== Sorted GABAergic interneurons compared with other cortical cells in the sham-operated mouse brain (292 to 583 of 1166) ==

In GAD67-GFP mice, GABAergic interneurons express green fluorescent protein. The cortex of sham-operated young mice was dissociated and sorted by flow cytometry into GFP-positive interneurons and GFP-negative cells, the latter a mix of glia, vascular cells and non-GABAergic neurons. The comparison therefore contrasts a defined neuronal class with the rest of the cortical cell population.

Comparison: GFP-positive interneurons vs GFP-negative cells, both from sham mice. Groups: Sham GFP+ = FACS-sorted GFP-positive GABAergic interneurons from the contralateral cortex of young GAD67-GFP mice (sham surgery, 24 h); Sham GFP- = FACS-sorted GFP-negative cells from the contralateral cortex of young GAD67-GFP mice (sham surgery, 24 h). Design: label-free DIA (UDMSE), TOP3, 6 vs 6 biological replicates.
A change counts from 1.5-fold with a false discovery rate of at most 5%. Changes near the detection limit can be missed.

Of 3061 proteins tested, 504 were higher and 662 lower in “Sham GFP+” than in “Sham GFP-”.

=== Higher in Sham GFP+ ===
gene,protein,fold,consistent replicates
Cbx5,Chromobox protein homolog 5,3-fold,6/6
Fkbp4,Peptidyl-prolyl cis-trans isomerase FKBP4,3-fold,6/6
Lta4h,Leukotriene A-4 hydrolase,3-fold,6/6
Khdrbs2,"KH domain-containing, RNA-binding, signal transduction-associated protein 2",3-fold,6/6
Ncald,Neurocalcin-delta,2.9-fold,6/6
Phldb2,Pleckstrin homology-like domain family B member 2,2.9-fold,3/3
Nxpe4,NXPE family member 4,2.9-fold,5/5
Rab3a,Ras-related protein Rab-3A,2.9-fold,6/6
Pum3,Pumilio homolog 3,2.9-fold,6/6
Ftl1,Ferritin light chain 1,2.9-fold,6/6
Macroh2a2,Core histone macro-H2A.2,2.9-fold,6/6
Opa1,"Dynamin-like GTPase OPA1, mitochondrial",2.9-fold,6/6
Cog1,Conserved oligomeric Golgi complex subunit 1,2.9-fold,6/6
Stag3,Cohesin subunit SA-3,2.9-fold,6/6
Snap25,Synaptosomal-associated protein 25,2.9-fold,6/6
Trim2,Tripartite motif-containing protein 2,2.8-fold,6/6
Lyz1,Lysozyme C-1,2.8-fold,5/5
Pebp1,Phosphatidylethanolamine-binding protein 1,2.8-fold,6/6
Taok2,Serine/threonine-protein kinase TAO2,2.8-fold,6/6
Rlbp1,Retinaldehyde-binding protein 1,2.8-fold,6/6
Ddx19a,ATP-dependent RNA helicase DDX19A,2.8-fold,6/6
Myh14,Myosin-14,2.8-fold,6/6
Gnal,Guanine nucleotide-binding protein G(olf) subunit alpha,2.8-fold,6/6
Ncam1,Neural cell adhesion molecule 1,2.8-fold,6/6
Nudt10,Diphosphoinositol polyphosphate phosphohydrolase 3-alpha,2.8-fold,6/6
Rcn1,Reticulocalbin-1,2.7-fold,6/6
Rpl38,Large ribosomal subunit protein eL38,2.7-fold,6/6
Rap1gap,Rap1 GTPase-activating protein 1,2.7-fold,6/6
Serpinb1a,Leukocyte elastase inhibitor A,2.7-fold,6/6
Rpl35,Large ribosomal subunit protein uL29,2.7-fold,6/6
Asap1,"Arf-GAP with SH3 domain, ANK repeat and PH domain-containing protein 1",2.7-fold,6/6
Nova1,RNA-binding protein Nova-1,2.7-fold,6/6
Dnajc9,DnaJ homolog subfamily C member 9,2.7-fold,6/6
Ddah2,Putative hydrolase DDAH2,2.7-fold,6/6
Arl3,ADP-ribosylation factor-like protein 3,2.7-fold,6/6
Ndufa12,NADH dehydrogenase [ubiquinone] 1 alpha subcomplex subunit 12,2.7-fold,6/6
Napb,Beta-soluble NSF attachment protein,2.7-fold,6/6
Ppfia2,Liprin-alpha-2,2.6-fold,6/6
Zfyve16,Zinc finger FYVE domain-containing protein 16,2.6-fold,6/6
Mcm2,DNA replication licensing factor MCM2,2.6-fold,6/6
Ddx3x,ATP-dependent RNA helicase DDX3X,2.6-fold,6/6
Dock7,Dedicator of cytokinesis protein 7,2.6-fold,6/6
Lsm3,U6 snRNA-associated Sm-like protein LSm3,2.6-fold,6/6
Pfn2,Profilin-2,2.6-fold,6/6
Syn1,Synapsin-1,2.6-fold,6/6
Dcakd,Dephospho-CoA kinase domain-containing protein,2.6-fold,6/6
Birc6,Dual E2 ubiquitin-conjugating enzyme/E3 ubiquitin-protein ligase BIRC6,2.6-fold,5/6
Rttn,Rotatin,2.6-fold,5/6
Cnrip1,CB1 cannabinoid receptor-interacting protein 1,2.5-fold,6/6
Tsn,Translin,2.5-fold,6/6
Tagln3,Transgelin-3,2.5-fold,6/6
Cplx1,Complexin-1,2.5-fold,6/6
S100a13,Protein S100-A13,2.5-fold,6/6
Mcm5,DNA replication licensing factor MCM5,2.5-fold,6/6
Top2a,DNA topoisomerase 2-alpha,2.5-fold,6/6
Cep135,Centrosomal protein of 135 kDa,2.5-fold,6/6
Clasp1,CLIP-associating protein 1,2.5-fold,6/6
Sun2,SUN domain-containing protein 2,2.5-fold,6/6
Itsn1,Intersectin-1,2.5-fold,6/6
Erp44,Endoplasmic reticulum resident protein 44,2.5-fold,6/6
Nin,Ninein,2.5-fold,6/6
Marcksl1,MARCKS-related protein,2.5-fold,6/6
Nedd4,E3 ubiquitin-protein ligase NEDD4,2.5-fold,6/6
Kif20b,Kinesin-like protein KIF20B,2.5-fold,6/6
Ndrg3,Protein NDRG3,2.5-fold,6/6
Herc2,E3 ubiquitin-protein ligase HERC2,2.4-fold,6/6
Actn3,Alpha-actinin-3,2.4-fold,6/6
Kif1a,Kinesin-like protein KIF1A,2.4-fold,6/6
Selenoh,Selenoprotein H,2.4-fold,6/6
Smarcd1,SWI/SNF-related matrix-associated actin-dependent regulator of chromatin subfamily D member 1,2.4-fold,6/6
Gpd1,"Glycerol-3-phosphate dehydrogenase [NAD(+)], cytoplasmic",2.4-fold,6/6
Dpm1,Dolichol-phosphate mannosyltransferase subunit 1,2.4-fold,6/6
Osbpl8,Oxysterol-binding protein-related protein 8,2.3-fold,5/5
Tia1,Cytotoxic granule associated RNA binding protein TIA1,2.3-fold,6/6
Rps16,Small ribosomal subunit protein uS9,2.3-fold,6/6
Slc9c1,Solute carrier family 9 member C1,2.3-fold,6/6
L3mbtl3,Lethal(3)malignant brain tumor-like protein 3,2.3-fold,6/6
Gdap1l1,Ganglioside-induced differentiation-associated protein 1-like 1,2.3-fold,6/6
Sirt2,NAD-dependent protein deacetylase sirtuin-2,2.3-fold,6/6
Rab6b,Ras-related protein Rab-6B,2.3-fold,6/6
Sh3bgrl,Adapter Sh3bgrl,2.3-fold,6/6
Hmgb1,High mobility group protein B1,2.3-fold,6/6
Dnah5,Dynein axonemal heavy chain 5,2.3-fold,6/6
Cep112,Centrosomal protein of 112 kDa,2.3-fold,5/5
Ndufa8,NADH dehydrogenase [ubiquinone] 1 alpha subcomplex subunit 8,2.3-fold,6/6
Cfap20,Cilia- and flagella-associated protein 20,2.3-fold,6/6
Pafah1b1,Platelet-activating factor acetylhydrolase IB subunit beta,2.3-fold,6/6
Hsbp1,Heat shock factor-binding protein 1,2.3-fold,6/6
Fam98b,Protein FAM98B,2.3-fold,6/6
Fbxw10,F-box/WD repeat-containing protein 10,2.2-fold,6/6
Ccdc88c,Protein Daple,2.2-fold,6/6
Cdk1,Cyclin-dependent kinase 1,2.2-fold,6/6
Aldh1l2,Mitochondrial 10-formyltetrahydrofolate dehydrogenase,2.2-fold,6/6
H1-3,Histone H1.3,2.2-fold,6/6
Top1,DNA topoisomerase 1,2.2-fold,6/6
Rpl13a,Large ribosomal subunit protein uL13,2.2-fold,6/6
Rigi,Antiviral innate immune response receptor RIG-I,2.2-fold,6/6
Srpk2,SRSF protein kinase 2,2.2-fold,6/6
Gdpd1,Lysophospholipase D GDPD1,2.2-fold,6/6
Tubb2b,Tubulin beta-2B chain,2.2-fold,6/6
Tex15,Testis-expressed protein 15,2.2-fold,6/6
Atxn10,Ataxin-10,2.2-fold,6/6
Cpd,Carboxypeptidase D,2.2-fold,5/6
Mcm4,DNA replication licensing factor MCM4,2.2-fold,6/6
Rplp2,Large ribosomal subunit protein P2,2.2-fold,6/6
Tp53bp1,TP53-binding protein 1,2.2-fold,6/6
Hmgb2,High mobility group protein B2,2.2-fold,6/6
Galnt2,Polypeptide N-acetylgalactosaminyltransferase 2,2.2-fold,6/6
Stx1b,Syntaxin-1B,2.2-fold,6/6
Ehd3,EH domain-containing protein 3,2.2-fold,6/6
Atp5mk,"ATP synthase F(0) complex subunit k, mitochondrial",2.2-fold,6/6
Camk2b,Calcium/calmodulin-dependent protein kinase type II subunit beta,2.2-fold,6/6
Snrpe,Small nuclear ribonucleoprotein E,2.1-fold,6/6
Ctps1,CTP synthase 1,2.1-fold,5/5
Prc1,Protein regulator of cytokinesis 1,2.1-fold,6/6
Gdi1,Rab GDP dissociation inhibitor alpha,2.1-fold,6/6
Pfdn6,Prefoldin subunit 6,2.1-fold,6/6
Syn2,Synapsin-2,2.1-fold,6/6
Rab43,Ras-related protein Rab-43,2.1-fold,6/6
Csrp1,Cysteine and glycine-rich protein 1,2.1-fold,6/6
Hdac2,Histone deacetylase 2,2.1-fold,6/6
Smc5,Structural maintenance of chromosomes protein 5,2.1-fold,6/6
Vta1,Vacuolar protein sorting-associated protein VTA1 homolog,2.1-fold,6/6
Dstn,Destrin,2.1-fold,6/6
Dnah17,Dynein axonemal heavy chain 17,2.1-fold,6/6
Fnbp1l,Formin-binding protein 1-like,2.1-fold,5/5
Zfhx3,Zinc finger homeobox protein 3,2.1-fold,4/4
Ppm1l,Protein phosphatase 1L,2.1-fold,6/6
Tceal5,Transcription elongation factor A protein-like 5,2.1-fold,6/6
Tbca,Tubulin-specific chaperone A,2.1-fold,6/6
Ryr2,Ryanodine receptor 2,2.1-fold,6/6
Gtf2b,Transcription initiation factor IIB,2.1-fold,6/6
Bicdl2,BICD family-like cargo adapter 2,2.1-fold,5/5
Arhgef18,Rho guanine nucleotide exchange factor 18,2.1-fold,6/6
Gpt2,Alanine aminotransferase 2,2.1-fold,6/6
Snca,Alpha-synuclein,2.1-fold,6/6
Prmt1,Protein arginine N-methyltransferase 1,2.1-fold,6/6
Prpf40b,Pre-mRNA-processing factor 40 homolog B,2-fold,6/6
Eif1,Eukaryotic translation initiation factor 1,2-fold,6/6
Ppa1,Inorganic pyrophosphatase,2-fold,6/6
Cdkn1b,Cyclin-dependent kinase inhibitor 1B,2-fold,6/6
Slc25a13,"Electrogenic aspartate/glutamate antiporter SLC25A13, mitochondrial",2-fold,6/6
Shroom4,Protein Shroom4,2-fold,5/5
Rtn3,Reticulon-3,2-fold,6/6
Stip1,Stress-induced-phosphoprotein 1,2-fold,6/6
Nudt3,Diphosphoinositol polyphosphate phosphohydrolase 1,2-fold,6/6

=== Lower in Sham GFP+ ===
symbol,description,fold,consistent replicates
Hbb-b2,Hemoglobin subunit beta-2,3.8-fold,6/6
Scaf1,"Splicing factor, arginine/serine-rich 19",3.8-fold,4/4
Nampt,Nicotinamide phosphoribosyltransferase,3.8-fold,6/6
Psme4,Proteasome activator complex subunit 4,3.8-fold,5/5
Atp1a2,Sodium/potassium-transporting ATPase subunit alpha-2,3.7-fold,6/6
Naga,Alpha-N-acetylgalactosaminidase,3.7-fold,6/6
Tom1l2,TOM1-like protein 2,3.7-fold,6/6
S100a11,Protein S100-A11,3.7-fold,3/3
Padi2,Protein-arginine deiminase type-2,3.7-fold,3/3
Aldoc,Fructose-bisphosphate aldolase C,3.6-fold,6/6
Cul9,Cullin-9,3.6-fold,4/4
Pacsin2,Protein kinase C and casein kinase substrate in neurons protein 2,3.6-fold,4/4
Kmt2d,Histone-lysine N-methyltransferase 2D,3.6-fold,6/6
Itga6,Integrin alpha-6,3.6-fold,3/3
Wnk1,Serine/threonine-protein kinase WNK1,3.6-fold,6/6
Sqor,"Sulfide:quinone oxidoreductase, mitochondrial",3.6-fold,6/6
Atp1b2,Sodium/potassium-transporting ATPase subunit beta-2,3.5-fold,4/4
Cav1,Caveolin-1,3.5-fold,3/3
Cab39,Calcium-binding protein 39,3.5-fold,6/6
Abca9,ATP-binding cassette sub-family A member 9,3.5-fold,4/4
Abr,Active breakpoint cluster region-related protein,3.5-fold,5/5
Ostf1,Osteoclast-stimulating factor 1,3.5-fold,5/5
Nek7,Serine/threonine-protein kinase Nek7,3.5-fold,4/4
Plcg2,"1-phosphatidylinositol 4,5-bisphosphate phosphodiesterase gamma-2",3.5-fold,2/2
Mef2a,Myocyte-specific enhancer factor 2A,3.5-fold,5/5
Snap23,Synaptosomal-associated protein 23,3.5-fold,4/4
Smarcd2,SWI/SNF-related matrix-associated actin-dependent regulator of chromatin subfamily D member 2,3.5-fold,6/6
Hmgcs2,"Hydroxymethylglutaryl-CoA synthase, mitochondrial",3.5-fold,6/6
Syngr1,Synaptogyrin-1,3.5-fold,4/4
Samhd1,Deoxynucleoside triphosphate triphosphohydrolase SAMHD1,3.4-fold,6/6
Mapk3,Mitogen-activated protein kinase 3,3.4-fold,6/6
Tppp3,Tubulin polymerization-promoting protein family member 3,3.4-fold,6/6
Cap1,Adenylyl cyclase-associated protein 1,3.4-fold,6/6
C1qb,Complement C1q subcomponent subunit B,3.3-fold,4/4
Osbp,Oxysterol-binding protein 1,3.3-fold,3/3
Cpe,Carboxypeptidase E,3.3-fold,6/6
Acox3,Peroxisomal acyl-coenzyme A oxidase 3,3.3-fold,5/5
Ctsl,Procathepsin L,3.3-fold,6/6
Ahcyl2,Putative adenosylhomocysteinase 3,3.3-fold,6/6
Hexb,Beta-hexosaminidase subunit beta,3.3-fold,6/6
Gpd2,"Glycerol-3-phosphate dehydrogenase, mitochondrial",3.2-fold,6/6
Knl1,Outer kinetochore KNL1 complex subunit KNL1,3.2-fold,4/4
Krt7,"Keratin, type II cytoskeletal 7",3.2-fold,6/6
Lrrcc1,Leucine-rich repeat and coiled-coil domain-containing protein 1,3.2-fold,6/6
Nwd1,NACHT domain- and WD repeat-containing protein 1,3.2-fold,6/6
Gng5,Guanine nucleotide-binding protein G(I)/G(S)/G(O) subunit gamma-5,3.2-fold,4/4
Oxr1,Oxidation resistance protein 1,3.2-fold,3/3
Rab30,Ras-related protein Rab-30,3.2-fold,3/3
Kctd8,BTB/POZ domain-containing protein KCTD8,3.2-fold,2/2
Camk2d,Calcium/calmodulin-dependent protein kinase type II subunit delta,3.1-fold,6/6
Ssr1,Translocon-associated protein subunit alpha,3.1-fold,6/6
Svil,Supervillin,3.1-fold,5/5
Vav2,Guanine nucleotide exchange factor VAV2,3.1-fold,5/6
Tmod3,Tropomodulin-3,3.1-fold,4/4
Anxa1,Annexin A1,3.1-fold,6/6
Arl8a,ADP-ribosylation factor-like protein 8A,3.1-fold,6/6
Tjp2,Tight junction protein 2,3.1-fold,2/2
Aldh9a1,4-trimethylaminobutyraldehyde dehydrogenase,3.1-fold,5/5
Q91V76,Ester hydrolase C11orf54 homolog,3.1-fold,5/5
Nom1,Nucleolar MIF4G domain-containing protein 1,3.1-fold,5/5
Ufl1,E3 UFM1-protein ligase 1,3.1-fold,5/5
Anxa11,Annexin A11,3.1-fold,4/4
Ctsd,Cathepsin D,3.1-fold,6/6
Ppp1ca,Serine/threonine-protein phosphatase PP1-alpha catalytic subunit,3.1-fold,6/6
Erc2,ERC protein 2,3-fold,5/6
Sfxn5,Sideroflexin-5,3-fold,6/6
Pygm,"Glycogen phosphorylase, muscle form",3-fold,6/6
Itgax,Integrin alpha-X,3-fold,3/3
Sfn,14-3-3 protein sigma,3-fold,6/6
Asah1,Acid ceramidase,3-fold,6/6
Pclo,Protein piccolo,3-fold,6/6
Slc27a1,Long-chain fatty acid transport protein 1,3-fold,4/4
Ctsz,Cathepsin Z,3-fold,6/6
Nherf2,Na(+)/H(+) exchange regulatory cofactor NHE-RF2,3-fold,3/3
Acss1,"Acetyl-coenzyme A synthetase 2-like, mitochondrial",3-fold,5/5
Slc25a18,Mitochondrial glutamate carrier 2,3-fold,4/4
Bahcc1,BAH and coiled-coil domain-containing protein 1,3-fold,5/5
Mga,MAX gene-associated protein,3-fold,6/6
Arhgap17,Rho GTPase-activating protein 17,3-fold,3/3
Apoe,Apolipoprotein E,3-fold,5/6
Nebl,LIM zinc-binding domain-containing Nebulette,2.9-fold,2/2
Myo18a,Unconventional myosin-XVIIIa,2.9-fold,6/6
Cdc42ep4,Cdc42 effector protein 4,2.9-fold,6/6
Slc6a11,Sodium- and chloride-dependent GABA transporter 3,2.9-fold,3/3
Anxa7,Annexin A7,2.9-fold,6/6
Gnai1,Guanine nucleotide-binding protein G(i) subunit alpha-1,2.9-fold,6/6
Rap1a,Ras-related protein Rap-1A,2.9-fold,6/6
Lactb,"Serine beta-lactamase-like protein LACTB, mitochondrial",2.9-fold,4/4
Prkcd,Protein kinase C delta type,2.9-fold,4/4
H2-D1,"H-2 class I histocompatibility antigen, D-B alpha chain",2.9-fold,6/6
Lrrfip1,Leucine-rich repeat flightless-interacting protein 1,2.9-fold,2/2
Kif3a,Kinesin-like protein KIF3A,2.8-fold,6/6
Efhd1,EF-hand domain-containing protein D1,2.8-fold,5/5
Rap1b,Ras-related protein Rap-1b,2.8-fold,6/6
Acsl1,Long-chain-fatty-acid--CoA ligase 1,2.8-fold,4/4
Nsd1,"Histone-lysine N-methyltransferase, H3 lysine-36 specific",2.8-fold,6/6
Loxhd1,Lipoxygenase homology domain-containing protein 1,2.8-fold,6/6
Triobp,TRIO and F-actin-binding protein,2.8-fold,6/6
Ddx59,Probable ATP-dependent RNA helicase DDX59,2.8-fold,2/2
Gsr,"Glutathione reductase, mitochondrial",2.8-fold,4/4
Phf2,Lysine-specific demethylase PHF2,2.8-fold,6/6
Tuba4a,Tubulin alpha-4A chain,2.8-fold,6/6
Gnai2,Guanine nucleotide-binding protein G(i) subunit alpha-2,2.8-fold,6/6
Nwd2,NACHT and WD repeat domain-containing protein 2,2.8-fold,5/5
Suclg2,"Succinate--CoA ligase [GDP-forming] subunit beta, mitochondrial",2.8-fold,6/6
Sgo2a,Shugoshin 2A,2.7-fold,2/2
Arsb,Arylsulfatase B,2.7-fold,6/6
Ptbp1,Polypyrimidine tract-binding protein 1,2.7-fold,6/6
Actr3,Actin-related protein 3,2.7-fold,6/6
Cst3,Cystatin-C,2.7-fold,3/3
Hadh,"Hydroxyacyl-coenzyme A dehydrogenase, mitochondrial",2.7-fold,6/6
Septin9,Septin-9,2.7-fold,5/5
Khdrbs1,"KH domain-containing, RNA-binding, signal transduction-associated protein 1",2.7-fold,6/6
Tonsl,Tonsoku-like protein,2.7-fold,3/3
Cep250,Centrosome-associated protein CEP250,2.7-fold,6/6
Lamb2,Laminin subunit beta-2,2.7-fold,2/2
Stk10,Serine/threonine-protein kinase 10,2.7-fold,2/2
Hprt1,Hypoxanthine-guanine phosphoribosyltransferase,2.7-fold,6/6
Rabep2,Rab GTPase-binding effector protein 2,2.7-fold,3/3
Dhrs4,Dehydrogenase/reductase SDR family member 4,2.7-fold,4/4
Ggct,Gamma-glutamylcyclotransferase,2.7-fold,3/3
Selenbp1,Methanethiol oxidase,2.7-fold,2/2
Prkar1a,cAMP-dependent protein kinase type I-alpha regulatory subunit,2.6-fold,6/6
Aldh7a1,Alpha-aminoadipic semialdehyde dehydrogenase,2.6-fold,6/6
Plce1,"1-phosphatidylinositol 4,5-bisphosphate phosphodiesterase epsilon-1",2.6-fold,6/6
Rpe,Ribulose-phosphate 3-epimerase,2.6-fold,2/2
Nr3c1,Glucocorticoid receptor,2.6-fold,4/4
Pla2g15,Lysosomal phospholipase A and acyltransferase,2.6-fold,4/4
Tln1,Talin-1,2.6-fold,6/6
Vps35l,VPS35 endosomal protein-sorting factor-like,2.6-fold,5/5
Amph,Amphiphysin,2.6-fold,6/6
Arrb2,Beta-arrestin-2,2.6-fold,4/4
Ccdc22,Coiled-coil domain-containing protein 22,2.6-fold,4/4
Slc3a2,Amino acid transporter heavy chain SLC3A2,2.6-fold,6/6
Endod1,Endonuclease domain-containing 1 protein,2.6-fold,6/6
Capza2,F-actin-capping protein subunit alpha-2,2.6-fold,6/6
Add3,Gamma-adducin,2.6-fold,6/6
Rnh1,Ribonuclease inhibitor,2.5-fold,6/6
Cavin2,Caveolae-associated protein 2,2.5-fold,6/6
Nup107,Nuclear pore complex protein Nup107,2.5-fold,6/6
Atp6v0a1,V-type proton ATPase 116 kDa subunit a 1,2.5-fold,6/6
Oat,"Ornithine aminotransferase, mitochondrial",2.5-fold,6/6
Lama1,Laminin subunit alpha-1,2.5-fold,6/6
Dock11,Dedicator of cytokinesis protein 11,2.5-fold,6/6
Acadvl,"Very long-chain specific acyl-CoA dehydrogenase, mitochondrial",2.5-fold,6/6
Decr1,"2,4-dienoyl-CoA reductase [(3E)-enoyl-CoA-producing], mitochondrial",2.5-fold,6/6